Cavia porcellus ADF-H domain-containing protein (DSTN)

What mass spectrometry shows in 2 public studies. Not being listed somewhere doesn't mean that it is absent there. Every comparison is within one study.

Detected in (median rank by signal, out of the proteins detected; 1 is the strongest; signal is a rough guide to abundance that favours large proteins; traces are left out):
* retina — #440 of 6600 (1 study)
* choroid — #870 of 6700 (1 study)
* sclera — #1100 of 6100 (1 study)
* cochlea — #770 of 1300 (1 study)